Pseudomonas phage phiKZ Q8SCX7 (PHIKZ185)

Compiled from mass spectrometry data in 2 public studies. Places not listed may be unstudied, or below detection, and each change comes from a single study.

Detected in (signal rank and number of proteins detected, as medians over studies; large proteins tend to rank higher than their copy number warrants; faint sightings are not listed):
  cultured cells (Pseudomonas aeruginosa with Pseudomonas phage phiKZ) — rank 610 of 3000 (2 studies, 110 to 1100)
  cultured cells — rank 1800 of 3300 (1 study)

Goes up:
  phiKZ infection (5 min) vs uninfected, without Juk [Pseudomonas aeruginosa cells grown in culture]: 2.6x (n=3)

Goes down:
  Juk-expressing vs Juk-lacking cells, both infected with phiKZ for 5 min [Pseudomonas aeruginosa cells grown in culture]: 2.2x (n=3)